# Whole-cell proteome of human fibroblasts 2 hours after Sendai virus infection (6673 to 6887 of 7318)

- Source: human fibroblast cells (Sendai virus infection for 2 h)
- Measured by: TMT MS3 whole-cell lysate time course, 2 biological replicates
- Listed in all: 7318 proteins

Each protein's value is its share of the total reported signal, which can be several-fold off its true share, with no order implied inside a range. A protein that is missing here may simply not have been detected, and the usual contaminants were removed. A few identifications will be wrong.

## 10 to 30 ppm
- ACD
- ADGRE2
- AKAP7
- AKR1B10
- APBA3
- ARL6
- ARL6IP4
- ARPP19
- ASF1B
- ATG101
- ATG4A
- ATPAF2
- ATXN1L
- B4GALT7
- BBC3
- BCAS4
- BLOC1S4
- BRI3
- BRPF3
- C1QTNF3
- CA5B
- CARD9
- CCDC117
- CCDC28A
- CCDC61
- CCDC77
- CDK8
- CENPT
- CEP295
- CHCHD5
- CHKA
- CHN1
- CIBAR1
- CLIC3
- CLK1
- CLK3
- CNKSR3
- COQ8B
- COX20
- COX6A1
- COX7A2L
- CPTP
- CPZ
- CRADD
- CSNK1G1
- CTSO
- CYTH1
- DGKB
- DGKE
- DNAAF9
- DOLPP1
- DPM3
- DTWD1
- EAPP
- EID1
- EMILIN2
- ERAL1
- ETAA1
- FAM118A
- FAM210A
- FAM3A
- FAM8A1
- FHIP1B
- FLYWCH1
- FOXJ2
- GALT
- GATA2
- GBP4
- GET1
- GINS1
- GNB5
- GPATCH2L
- GPN3
- GPR180
- GTPBP3
- HAUS1
- HAUS4
- HEXIM2
- HSD17B2
- HSPB6
- IFFO2
- IFI44
- ING2
- ITM2B
- JAK3
- KATNA1
- KAZN
- KBTBD4
- KIF18B
- KRCC1
- KYAT1
- LBH
- LGALS3BP
- LMF1
- LMTK2
- LRIG3
- LRRC1
- MAF1
- MAN2A2
- MARCHF7
- MDK
- MED13L
- MED25
- MFAP2
- MID1IP1
- MKRN1
- MND1
- MON1B
- MRPL18
- MRPL32
- MT1E
- MTERF3
- MTFR1
- MZT1
- N4BP2
- NAA20
- NABP2
- NCOA2
- NME4
- NOMO1
- NSUN6
- NUAK1
- NUDT19
- OAS1
- OGFOD2
- OPLAH
- PAN3
- PAPOLG
- PBX1
- PCDHGA10
- PFKFB2
- PIK3CB
- PLAC9
- PLCL2
- PNMA2
- POC5
- POLK
- POU2F2
- PPL
- PPP1R11
- PPP1R12B
- PPP3CC
- PRKD3
- PRR16
- PRR5L
- PSMG3
- PYGO2
- PYROXD1
- RAB3A
- RAC2
- RAD9A
- RASGRF2
- RASSF3
- RBIS
- REEP2
- REL
- RFXAP
- RGL2
- RHOC
- RIOK1
- RIOX1
- SEMA3D
- SEPHS2
- SFMBT1
- SH2B1
- SIPA1L2
- SIRT6
- SLC23A2
- SLC25A10
- SLC25A15
- SLC37A4
- SNX24
- SNX31
- SP2
- SPEG
- SPINDOC
- SREBF2
- SVEP1
- SYNGR1
- SZT2
- TAF8
- TBC1D20
- TBC1D8
- TCEAL7
- TDP2
- TFPI2
- TIMP1
- TMEM147
- TMEM33
- TMUB1
- TPRKB
- TRAPPC14
- TSEN54
- TSPAN15
- TYW5
- UBTD2
- ULK1
- UXS1
- VPS13D
- WDCP
- YIPF6
- YRDC
- ZBED6
- ZCCHC9
- ZFP36
- ZMAT3
- ZNF22
- ZNF275
- ZNF280C
- ZNF394
- ZNF511
- ZNF516
- ZNF580
- ZNF689
- ZZZ3